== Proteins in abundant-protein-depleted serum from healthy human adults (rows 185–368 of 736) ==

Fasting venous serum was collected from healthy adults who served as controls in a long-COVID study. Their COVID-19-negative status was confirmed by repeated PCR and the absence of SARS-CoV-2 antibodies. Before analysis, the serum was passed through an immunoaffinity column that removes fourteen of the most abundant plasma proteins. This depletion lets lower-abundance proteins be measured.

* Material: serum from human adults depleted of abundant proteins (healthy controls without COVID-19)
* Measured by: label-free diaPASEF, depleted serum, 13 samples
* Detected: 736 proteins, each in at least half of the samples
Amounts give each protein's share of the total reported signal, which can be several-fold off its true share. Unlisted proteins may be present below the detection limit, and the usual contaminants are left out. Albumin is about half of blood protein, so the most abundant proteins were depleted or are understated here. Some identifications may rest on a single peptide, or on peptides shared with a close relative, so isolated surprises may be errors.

gene	share (ppm)	detected in
POSTN	270	13/13
F7	270	13/13
IGKV3D-20	270	13/13
IGLL5	260	13/13
B2M	260	13/13
MAN1A1	260	13/13
CST3	260	13/13
ICOSLG	250	13/13
TPP1	250	9/13
TIMP1	250	13/13
S100A8	250	13/13
IGF1	250	13/13
MINPP1	250	13/13
IGKV6D-41	240	9/13
HSPA5	240	13/13
PROCR	240	13/13
PLXDC2	230	13/13
NCAM1	230	13/13
ABI3BP	230	13/13
VCAM1	220	13/13
CDH13	220	13/13
IGFBP6	220	13/13
ADAMTS13	220	13/13
CTBS	210	13/13
LCP1	200	13/13
PEPD	200	13/13
FCGR3B	200	13/13
PTPRJ	200	13/13
ADAMTSL4	200	13/13
SAA1	200	13/13
LAMP2	190	13/13
MMRN1	190	13/13
OLFM1	190	13/13
IGHV3-74	190	13/13
APOF	190	13/13
PRDX2	190	13/13
COLEC10	180	13/13
EXTL2	180	13/13
ANPEP	180	13/13
PF4	180	13/13
CD163	180	13/13
PLTP	180	13/13
IGLV1-47	180	13/13
ADA2	180	13/13
CTSD	170	13/13
VNN1	170	13/13
HSPG2	170	13/13
PCYOX1	170	13/13
ALDOB	170	13/13
NRP1	170	13/13
AOC3	170	13/13
PTPRG	170	13/13
LBP	160	13/13
APP	160	13/13
LDHB	150	13/13
HSP90B1	150	13/13
IGHV5-51	150	13/13
ICAM1	150	13/13
CDH1	150	13/13
IGHV3-23	150	13/13
CNTN1	150	13/13
CRTAC1	140	13/13
CD93	140	13/13
IGHV3-49	140	13/13
CADM1	140	13/13
IGKV3-7	140	12/13
LAMP1	140	13/13
NEO1	130	13/13
SOD3	130	13/13
SERPINA5	130	13/13
F11	130	13/13
FCGBP	130	13/13
HYOU1	130	13/13
GUCA2A	130	11/13
ICAM2	130	13/13
IGLV3-9	130	13/13
IGKV1-5	120	8/13
KIT	120	13/13
ENPP2	120	13/13
IGHD	120	13/13
COLEC11	120	13/13
CFHR4	120	13/13
CACNA2D1	120	13/13
IGHV3-72	120	13/13
MRC1	120	13/13
FCN2	120	13/13
NAGLU	120	13/13
IGLV3-19	120	13/13
ALDOA	110	13/13
IGKV3D-15	110	13/13
THY1	110	9/13
ALCAM	110	13/13
SPARCL1	110	13/13
THBS4	110	13/13
HBD	100	11/13
SLC3A2	100	13/13
IGFBP7	100	13/13
RNASET2	100	13/13
FCGR3A	100	13/13
IGFBP4	100	13/13
BST1	100	13/13
TREML1	97	12/13
IGHV4-61	96	13/13
CAMP	96	13/13
CFHR3	95	13/13
MPO	95	13/13
PRG2	94	13/13
CTSZ	93	13/13
CPQ	92	13/13
IGLV3-25	91	12/13
PCSK9	90	13/13
DAG1	90	13/13
PLOD1	90	13/13
ROBO4	89	13/13
RELN	89	13/13
PEBP4	88	13/13
HLA-A	88	13/13
CAT	88	13/13
BLMH	88	13/13
PODXL	87	13/13
MAN2A1	86	13/13
OAF	86	13/13
SVEP1	85	10/13
GGH	85	13/13
DSG2	85	13/13
MYDGF	84	8/13
PNP	84	13/13
ADGRF5	83	13/13
FTL	83	11/13
ADGRG6	83	13/13
ICAM3	83	13/13
COL6A3	82	13/13
RNASE1	81	13/13
RTN4RL2	81	13/13
SEMA4B	80	13/13
INHBC	80	13/13
ENG	79	13/13
FSTL1	79	13/13
PTX3	79	11/13
MEGF8	77	13/13
SSC5D	76	13/13
VIM	76	12/13
FUCA1	76	13/13
MMRN2	75	13/13
IGHV3-35	74	13/13
MMP2	74	13/13
TALDO1	74	13/13
CDH2	73	13/13
PPIA	73	13/13
F13A1	72	13/13
FAH	72	13/13
FGFR1	72	13/13
FBN1	72	13/13
IGF2R	71	13/13
IL6ST	71	13/13
CA2	70	13/13
LYZ	69	13/13
PSAP	68	13/13
FUCA2	68	12/13
AMY2A	68	13/13
COL18A1	67	13/13
IGKV1D-33	67	13/13
LILRA3	66	12/13
CTSB	66	13/13
CTSF	65	13/13
TNC	65	13/13
LRP1	65	13/13
YWHAZ	65	13/13
SAA2	64	11/13
VCL	64	13/13
IGKV1-6	64	13/13
MYH11	64	11/13
ITGB1	63	13/13
MEGF9	63	11/13
MSN	63	13/13
PLA2G7	63	13/13
TPM4	63	12/13
CETP	61	13/13
FGL2	61	13/13
PRKCSH	61	13/13
COL1A1	61	13/13
ACE	61	13/13
ISLR	60	13/13
PLXNB1	59	13/13